# Interaction partners of FLAG-tagged DIDO2 in human HEK293T cells

DIDO2 is the intermediate-length isoform of the DIDO gene. It shares the N-terminal PHD-containing region with DIDO1 and DIDO3 but lacks the SPOC domain of DIDO3, which binds serine-2-phosphorylated RNA polymerase II. FLAG-tagged DIDO2 was transiently overexpressed in HEK293T cells and purified with anti-FLAG beads, and its partners were compared with an empty-vector pull-down.

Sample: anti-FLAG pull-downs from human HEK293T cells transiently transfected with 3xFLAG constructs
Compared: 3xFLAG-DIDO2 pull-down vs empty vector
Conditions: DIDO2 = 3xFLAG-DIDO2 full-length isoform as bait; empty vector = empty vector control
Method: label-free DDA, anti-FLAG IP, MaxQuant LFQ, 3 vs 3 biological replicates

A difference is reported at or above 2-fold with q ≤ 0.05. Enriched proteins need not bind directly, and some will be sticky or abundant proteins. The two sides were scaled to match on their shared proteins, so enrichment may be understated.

Of 889 proteins tested, 94 were enriched.

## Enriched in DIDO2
MACROH2A1 [O75367]	1400x, 3/3 agree
H2AZ2/H2AZ1 [Q71UI9]	490x, 3/3 agree
DIDO3_exon3	460x, 3/3 agree
C1QBP [Q07021]	260x, 3/3 agree
DEK [P35659]	76x, 3/3 agree
H2BC11 [P06899]	57x, 3/3 agree
H4C1 [P62805]	42x, 3/3 agree
H2BC12 [O60814]	38x, 3/3 agree
H2AC14/H2AC12/H2AJ/… [Q99878]	34x, 3/3 agree
CSNK2A1/CSNK2A3 [P68400]	34x, 3/3 agree
H3C15 [Q71DI3]	30x, 3/3 agree
CSNK2A2 [P19784]	29x, 3/3 agree
HCFC1 [P51610]	23x, 3/3 agree
CSNK2B [P67870]	22x, 3/3 agree
RPL7 [P18124]	20x, 3/3 agree
RPL15 [P61313]	19x, 3/3 agree
RPL4 [P36578]	15x, 3/3 agree
RPL6 [Q02878]	12x, 3/3 agree
RPLP0/RPLP0P6 [P05388]	12x, 3/3 agree
RPL7A [P62424]	11x, 3/3 agree
RPL28 [P46779]	11x, 3/3 agree
RPL18 [Q07020]	11x, 3/3 agree
RPL10A [P62906]	9.9x, 3/3 agree
PARP1 [P09874]	9.2x, 3/3 agree
RPL14 [P50914]	8.4x, 3/3 agree
RPL34 [P49207]	8.2x, 3/3 agree
RPLP2 [P05387]	8.2x, 3/3 agree
HSPA1B/HSPA1A [P0DMV9]	7.1x, 3/3 agree
PSIP1 [O75475]	6.1x, 3/3 agree
RBBP7 [Q16576]	6.1x, 3/3 agree
ZNF512 [Q96ME7]	5.8x, 3/3 agree
PPP2CA [P67775]	5.2x, 3/3 agree
HSPA8 [P11142]	5.1x, 3/3 agree
YBX1 [P67809]	4.8x, 3/3 agree
HSPA9 [P38646]	4.7x, 3/3 agree
ZNF280C [Q8ND82]	4.5x, 3/3 agree
PPP2R1A [P30153]	4.2x, 3/3 agree
CBX5 [P45973]	4x, 3/3 agree
RPL13 [P26373]	4x, 3/3 agree
RPL32 [P62910]	3.9x, 3/3 agree
KPNA1 [P52294]	3.9x, 3/3 agree
HSPA5 [P11021]	3.8x, 3/3 agree
RPL3 [P39023]	3.7x, 3/3 agree
HSPA4 [P34932]	3.6x, 3/3 agree
RPL13A/RPL13AP3 [P40429]	3.6x, 3/3 agree
PPP2R2A [P63151]	3.5x, 3/3 agree
RPL21 [P46778]	3.4x, 3/3 agree
NAP1L1 [P55209]	3.2x, 3/3 agree
HSPA4L [O95757]	3x, 3/3 agree
RPL5 [P46777]	3x, 3/3 agree
GRN [P28799]	3x, 3/3 agree
HSPH1 [Q92598]	2.9x, 3/3 agree
RPL27 [P61353]	2.9x, 3/3 agree
RPS27A [P62979]	2.8x, 3/3 agree
TUBA1A/TUBA3D/TUBA3C/… [Q71U36]	2.8x, 3/3 agree
LRRC59 [Q96AG4]	2.5x, 3/3 agree
H1-2 [P16403]	2.5x, 3/3 agree
RPL12 [P30050]	2.5x, 3/3 agree
HDGFL2 [Q7Z4V5]	2.4x, 3/3 agree
TMED9 [Q9BVK6]	2.3x, 2/2 agree
MECP2 [P51608]	2.3x, 3/3 agree
RPS8 [P62241]	2.3x, 3/3 agree
XRCC6 [P12956]	2.2x, 3/3 agree
RPL29 [P47914]	2.2x, 3/3 agree
HIRIP3 [Q9BW71]	2.2x, 3/3 agree
CBX3 [Q13185]	2.1x, 3/3 agree
TUBA1B/TUBA4A [P68363]	2.1x, 3/3 agree
NELFCD [Q8IXH7]	2.1x, 3/3 agree
SUPT16H [Q9Y5B9]	2x, 3/3 agree
RRP1 [P56182]	2x, 3/3 agree

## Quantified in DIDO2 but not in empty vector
MACROH2A2 [Q9P0M6]	3/3 replicates
H2AC6/H2AC25/H2AC4 [Q93077]	3/3 replicates
CHCHD2/CHCHD2P9 [Q9Y6H1]	3/3 replicates
BANF1 [O75531]	3/3 replicates
ZNF706 [Q9Y5V0]	3/3 replicates
HAT1 [O14929]	3/3 replicates
KPNA3 [O00505]	3/3 replicates
PARP2 [Q9UGN5]	3/3 replicates
HP1BP3 [Q5SSJ5]	3/3 replicates
VAT1 [Q99536]	3/3 replicates
H2AX/H2AC1 [P16104]	3/3 replicates
RPLP1 [P05386]	3/3 replicates
RPN2 [P04844]	3/3 replicates
CHCHD4 [Q8N4Q1]	3/3 replicates
CDK11B [P21127]	3/3 replicates
ZNF579 [Q8NAF0]	3/3 replicates
XRCC1 [P18887]	3/3 replicates
NOP58 [Q9Y2X3]	3/3 replicates
PDS5A [Q29RF7]	3/3 replicates
LSM14B [Q9BX40]	3/3 replicates
XPOT [O43592]	3/3 replicates
USP28 [Q96RU2]	3/3 replicates
DCAF1 [Q9Y4B6]	3/3 replicates
MRPS9 [P82933]	3/3 replicates

Histones dominate the top of the list, with macroH2A.1 and H2A.Z most enriched, alongside DEK, PARP1 and PARP2, and the casein kinase 2 subunits. Many large ribosomal subunit proteins are also enriched. These ribosomal proteins are abundant RNA-binding proteins and may co-purify indirectly rather than through direct contact.